Amuc_2046 (Phosphoesterase), Akkermansia muciniphila [B2UP85]

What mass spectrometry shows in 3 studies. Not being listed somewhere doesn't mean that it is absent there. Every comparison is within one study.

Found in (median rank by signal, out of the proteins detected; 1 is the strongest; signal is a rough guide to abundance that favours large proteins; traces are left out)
* cultured cells — no. 850 of 1500 (1 study)
* feces (Mus musculus with Bacteroides caecimuris with Akkermansia muciniphila) — no. 2100 of 3900 (1 study)

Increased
* added Akkermansia muciniphila vs Bacteroides caecimuris alone, in control mice — feces of gnotobiotic mice colonized with Bacteroides caecimuris — quantified only in wild type, +Akkermansia (n=6)

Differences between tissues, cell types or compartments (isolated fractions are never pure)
* extracellular vesicles vs EV-free supernatant — secreted fractions of Akkermansia muciniphila culture medium — 92× lower (n=3)